Homo sapiens Ribosomal protein S6 kinase alpha-2 (RPS6KA2) [Q15349]

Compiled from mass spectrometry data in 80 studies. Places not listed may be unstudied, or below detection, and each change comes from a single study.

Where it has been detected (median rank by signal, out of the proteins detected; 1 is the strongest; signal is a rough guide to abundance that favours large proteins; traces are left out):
- CA1 region of hippocampus  #320 of 5300 (1 study)
- entorhinal cortex  #320 of 4800 (1 study)
- SEM cells  #790 of 8100 (1 study)
- prefrontal cortex  #1400 of 8500 (1 study)
- iPSC-derived cortical neurons  #1000 of 4600 (1 study)
- temporal cortex  #1400 of 4800 (2 studies, 1200 to 1500)
- hippocampus  #1300 of 4200 (3 studies, 340 to 1600)
- premotor cortex  #1200 of 3700 (1 study)
- endometrium  #1300 of 4000 (1 study)
- substantia nigra  #1600 of 5000 (2 studies, 1400 to 1800)
- temporal lobe  #1500 of 3800 (1 study)
- thyroid  #1100 of 1900 (1 study)
- occipital cortex  #1500 of 3800 (1 study)
- white matter  #1800 of 5200 (2 studies, 1400 to 2200)
- perirhinal cortex  #1800 of 4900 (1 study)
- dentate gyrus  #1800 of 4900 (1 study)
- tonsil  #1200 of 2200 (1 study)
- middle temporal gyrus  #1600 of 3200 (1 study)
- induced neurons  #2400 of 7800 (2 studies, 2200 to 2700)
- THP-1 macrophages (Homo sapiens with Vaccinia virus)  #2300 of 7200 (1 study)
- cerebellum  #1700 of 3900 (1 study)
- parietal cortex  #1700 of 3700 (1 study)
- frontal cortex  #1800 of 3900 (4 studies, 1500 to 2200)
- sensorimotor cortex  #1700 of 3200 (1 study)
- brain  #2100 of 4900 (4 studies, 1700 to 2700)
- cerebral cortex  #2300 of 5500 (4 studies, 1800 to 3300)
- HFFF-TERT fibroblasts (Homo sapiens with Human betaherpesvirus 5)  #2600 of 7000 (2 studies)
- articular chondrocytes  #2700 of 7200 (1 study)
- adrenal gland  #1900 of 3600 (1 study)
- olfactory bulb  #1800 of 3000 (2 studies, 1300 to 2200)
- iPSC-derived macrophages  #2600 of 6400 (2 studies, 1900 to 3300)
- cartilage chondrocytes  #1800 of 3100 (1 study)
- blood neutrophils  #2100 of 4000 (6 studies, 980 to 2900)
- pancreas  #2500 of 5500 (2 studies, 2400 to 2700)
- glioblastoma tumor  #2000 of 3100 (1 study)
- hippocampal graft (Homo sapiens with Mus musculus)  #3200 of 7600 (1 study)
- fibroblasts (Homo sapiens with human cytomegalovirus)  #3200 of 6600 (1 study)
- MDA-MB-231 cells  #3800 of 8300 (2 studies, 3600 to 3900)
- KCNR cells  #3900 of 8700 (1 study)
- HepG2 cells  #3200 of 5800 (3 studies, 430 to 6000)
- neutrophils  #3100 of 5000 (1 study)
- SH-SY5Y cells  #4200 of 9000 (4 studies, 1700 to 5700)
- Mast97 cells  #4100 of 8700 (1 study)
- MAST109 cells  #4200 of 8700 (1 study)
- interventricular septum  #3400 of 5400 (1 study)
- BT-549 cells  #3900 of 7000 (1 study)
- HT-29 cells  #4700 of 9400 (2 studies, 3200 to 6300)
- PANC-1 cells  #4600 of 8600 (1 study)
- HEK293T cells  #4000 of 6300 (3 studies, 1000 to 5700)
- fibroblasts (Homo sapiens with Human betaherpesvirus 5)  #4300 of 6900 (1 study)
- iPSC-derived dopaminergic neurons  #4900 of 8800 (1 study)
- fibroblasts  #4300 of 6800 (1 study)
- T47D cells  #4400 of 6900 (1 study)
- myocardium  #4100 of 6000 (1 study)
- induced pluripotent stem cells  #4800 of 8000 (3 studies, 3200 to 5500)
- HFFF-TERT fibroblasts (Homo sapiens with human cytomegalovirus)  #4600 of 7300 (1 study)
- MCF7 cells  #4500 of 6900 (1 study)
- prostate cancer cells  #5500 of 9600 (1 study)
- BE(2)-C cells  #5100 of 7400 (1 study)

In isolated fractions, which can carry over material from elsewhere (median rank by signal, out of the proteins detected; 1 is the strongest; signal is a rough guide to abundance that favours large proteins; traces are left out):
- HEK293T cells, microsomes  #1100 of 6400 (1 study)
- cerebral cortex, synaptoneurosomes  #1200 of 5400 (1 study)
- angular gyrus, sarkosyl-insoluble fraction  #1500 of 7500 (1 study)

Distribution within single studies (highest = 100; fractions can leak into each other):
- pleura cancer cell lines 100, thyroid cancer cells 88, large intestine cancer cell lines 78, haematopoietic and lymphoid cancer cell lines 76, down to autonomic ganglia cancer cell lines 34
- MHH-CALL-4 cells 100, MOLT-13 cells 26, CCRF-SB cells 24, TMD5 cells 23, down to HAL-01 cells 7
- fractions of HEK293T cells: microsomes 100, whole 98, REEP5-positive ER membrane vesicles 57
- fractions of HEK293T cells: whole 100, microsomes 82, SEC61b-positive ER membrane vesicles 31

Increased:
- embryoid body differentiation vs undifferentiated stem cells, in embryoid bodies differentiated from human H9 embryonic stem cells vs human H9 embryonic stem cells: 1.3-fold (n=3)
- Ngn2-induced neurons (18 days) vs hiPSCs, in human hiPSC-derived Ngn2-induced neurons vs human hiPSCs: 1.6-fold (n=2)
- day 6 vs day 0 of neuronal differentiation, in H9 human embryonic stem cells differentiating into induced neurons by NGN2 induction: 1.7-fold (n=2)
- day 8 vs day 0 of neuronal differentiation, in H9 human embryonic stem cells differentiating into induced neurons by NGN2 induction: 2.1-fold (n=2)
- day 10 vs day 0 of neuronal differentiation, in H9 human embryonic stem cells differentiating into induced neurons by NGN2 induction: 2.4-fold (n=2)
- day 12 vs day 0 of neuronal differentiation, in H9 human embryonic stem cells differentiating into induced neurons by NGN2 induction: 2.7-fold (n=2)
- day 7 of neuronal differentiation vs undifferentiated iPSCs, in human KOLF2.1J iPSCs differentiated into neurons in culture: 1.6-fold (n=5)
- day 10 of neuronal differentiation vs undifferentiated iPSCs, in human KOLF2.1J iPSCs differentiated into neurons in culture: 2.2-fold (n=5)
- day 14 of neuronal differentiation vs undifferentiated iPSCs, in human KOLF2.1J iPSCs differentiated into neurons in culture: 2.2-fold (n=5)
- day 21 of neuronal differentiation vs undifferentiated iPSCs, in human KOLF2.1J iPSCs differentiated into neurons in culture: 1.9-fold (n=5)
- day 28 of neuronal differentiation vs undifferentiated iPSCs, in human KOLF2.1J iPSCs differentiated into neurons in culture: 1.8-fold (n=5)
- triciribine (24 h) vs DMSO (24 h), in human KASUMI-2 acute lymphoblastic leukemia cells: 2.1-fold (n=4)
- semantic dementia vs non-demented controls, in laser-microdissected grey matter of temporal cortex from human post-mortem brain: 1.7-fold (n=22)

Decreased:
- 30 days of differentiation vs undifferentiated stem cells, in human neocortex-derived neuroepithelial stem cell cultures: 2-fold (n=3)
- 60 days of differentiation vs undifferentiated stem cells, in human neocortex-derived neuroepithelial stem cell cultures: 3.3-fold (n=3)
- 90 days of differentiation vs undifferentiated stem cells, in human neocortex-derived neuroepithelial stem cell cultures: 2.7-fold (n=3)
- cerebral amyloid angiopathy vs non-demented controls (Braak 0-3), in frontal cortex tissue homogenates from human donors: 1.8-fold (n=5)
- 10 mM FAC vs untreated, in human Huh7 hepatoma cells: 2.5-fold (n=4)
- 10 mM FAC with copper vs untreated, in human Huh7 hepatoma cells: 2.5-fold (n=4)
- day 7 of neuronal induction vs undifferentiated iPSCs, in human iPSC-derived cells carrying doxycycline-inducible NGN2, cultured feeder-free: 2.1-fold (n=3)
- palbociclib (7 days) vs DMSO, serum-free medium for the last 24 h, in human MDA-MB-231 breast cancer cells: 1.4-fold (n=3)

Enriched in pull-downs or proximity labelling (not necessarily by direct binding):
- FLAG-RSK3 pull-down vs empty FLAG vector pull-down, in anti-FLAG pull-downs from human 293GP cells: 5.4-fold (n=3)
- EGFP-MAST1 truncation mast27 pull-down vs EGFP alone, in GFP-Trap pull-downs from human HEK293 cells overexpressing EGFP-tagged constructs: quantified only in MAST1 trunc 27 (n=3)
- EGFP-MAST1 truncation mast116 pull-down vs EGFP alone, in GFP-Trap pull-downs from human HEK293 cells overexpressing EGFP-tagged constructs: quantified only in MAST1 trunc 116 (n=3)
- EGFP-MAST1 truncation mast168 pull-down vs EGFP alone, in GFP-Trap pull-downs from human HEK293 cells overexpressing EGFP-tagged constructs: quantified only in MAST1 trunc 168 (n=3)

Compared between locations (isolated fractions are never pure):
- nucleus vs cytosol, resting cells, in Homo sapiens CD4+ T cells: 3.3-fold lower (n=3)
- membrane/organelle fraction vs cytosol, resting cells, in Homo sapiens CD4+ T cells: 2.5-fold lower (n=3)

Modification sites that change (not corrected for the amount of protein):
- S377 phosphorylation (Q15349): 10% serum (10 min) vs untreated, in human HaCaT cells: 8.5-fold higher (n=4)
- S377 phosphorylation (Q15349): trametinib (1 µM, 2 h) vs DMSO, in human WM239a melanoma cells stably expressing BRAF V600E: 12-fold lower (n=4)
- S679 phosphorylation (Q15349): 10% serum (10 min) vs untreated, in human cardiac myocytes (HCM) in culture: 5.8-fold higher (n=4)